Homo sapiens E3 ubiquitin-protein ligase RNF135 (RNF135)

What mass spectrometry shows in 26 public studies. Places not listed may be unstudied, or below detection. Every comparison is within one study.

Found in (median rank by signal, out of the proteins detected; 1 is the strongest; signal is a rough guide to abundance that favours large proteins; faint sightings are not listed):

* germinal vesicle oocytes | rank 3200 of 6000 (1 study)
* IMR-90 cells | rank 4400 of 8800 (1 study)
* 2-cell embryo | rank 4000 of 6100 (1 study)
* iPSC-derived cardiomyocytes | rank 5400 of 11000 (1 study)
* microglia | rank 4500 of 7200 (1 study)
* Merkel cell carcinoma xenograft tumor (Homo sapiens with Mus musculus) | rank 5900 of 11000 (1 study)
* A549 cells | rank 5300 of 8700 (2 studies, 5300 to 5400)
* THP-1 macrophages | rank 4800 of 7100 (1 study)
* urothelial cells (Homo sapiens with BK polyomavirus) | rank 5100 of 7500 (1 study)
* A-498 cells | rank 5100 of 7400 (1 study)
* HMy2.C1R cells | rank 5300 of 7700 (1 study)
* PANC-1 cells | rank 5600 of 8400 (1 study)
* LS180 cells | rank 6800 of 11000 (1 study)
* SK-MEL-28 cells | rank 7400 of 11000 (1 study)

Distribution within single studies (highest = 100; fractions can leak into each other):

* T47D cells 100, MDA-MB-157 cells 77, HCC1419 cells 41, HCC38 cells 40, down to HCC1143 cells 33
* MDA-MB-231 cells 100, MDA-MB-453 cells 83, HCC1599 cells 64, MDA-MB-468 cells 59, down to HCC2157 cells 44
* Kasumi-10 cells 100, 697 cells 99, P30-OHKUBO cells 99, HAL-01 cells 98, down to Jurkat cells 15

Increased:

* human induced pluripotent stem cells differentiated into keratinocytes in culture; passage 0 vs day 17 of differentiation: 3.5-fold (n=5)
* human PANC-1 pancreatic carcinoma cells; vvDD-IL2 vaccinia virus infection vs mock: 1.3-fold (n=4)
* human naive pluripotent stem cells differentiated in 2D culture toward trophectoderm; 2% DMSO vs N2B27 medium without DMSO: 1.5-fold

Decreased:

* primary B cells isolated from human peripheral blood and cultured; EBV infection (2 days) vs uninfected: 1.7-fold (n=3)
* human DLD-1 colorectal cancer cells; WEHI-092 (10 µM, 6 h) vs DMSO: 1.8-fold (n=5)
* human DLD-1 colorectal adenocarcinoma cells; WEHI-092 (6 h) vs DMSO: 1.8-fold (n=5)
* human HEK293T cells; MLN4924 (2 µM, 24 h) vs DMSO: 1.9-fold (n=3)
* human induced pluripotent stem cells 201B7 vs human dermal fibroblasts HDF1388 in culture; iPSC 201B7 vs parental dermal fibroblasts: 2.2-fold (n=3)
* human JMSU1 bladder cancer cells; erdafitinib-resistant vs parental: 2-fold (n=3)
* early-stage non-small cell lung cancer tumours; large cell neuroendocrine carcinoma vs adenocarcinoma: 1.5-fold (n=10)
* human MDA-MB-231 breast cancer cells; WEHI-092 (10 µM, 24 h) vs DMSO: 1.9-fold (n=5)
* human MDA-MB-231 breast cancer cells; WEHI-092 (6 h) vs DMSO: 1.7-fold (n=5)
* human MDA-MB-231 breast cancer cells; WEHI-092 (24 h) vs DMSO: 1.9-fold (n=5)
* human PANC-1 pancreatic cancer cells; PRLX-93936 (500 nM, 10 h) vs DMSO: 1.6-fold (n=3)
* PMA-differentiated human THP-1 macrophages; MVA infection (12 h) vs mock-infected (12 h): 1.4-fold (n=2)
* PMA-differentiated human THP-1 macrophages; MVA infection with cytosine arabinoside (12 h) vs mock-infected (12 h): 1.3-fold (n=2)

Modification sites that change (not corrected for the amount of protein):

* S159 phosphorylation (Q8IUD6): human BT-474 cells; 10% serum (10 min) vs untreated: 1.6-fold higher (n=4)
* S159 phosphorylation (Q8IUD6): human cardiac myocytes (HCM) in culture; 10% serum (10 min) vs untreated: 7.5-fold higher (n=4)
* S159 phosphorylation (Q8IUD6): human DLD-1 cells; 10% serum (10 min) vs untreated: 33-fold higher (n=4)
* S159 phosphorylation (Q8IUD6): human HaCaT cells; 10% serum (10 min) vs untreated: 1.8-fold higher (n=4)
* S159 phosphorylation (Q8IUD6): human ML-1 cells; 10% serum (10 min) vs untreated: 2.8-fold higher (n=4)
* S184 phosphorylation (Q8IUD6): human cardiac myocytes (HCM) in culture; 10% serum (10 min) vs untreated: 2.8-fold higher (n=4)
* S184 phosphorylation (Q8IUD6): human PANC-1 pancreatic carcinoma cells; vvDD-IL2 vaccinia virus infection vs mock: 1.6-fold higher (n=4)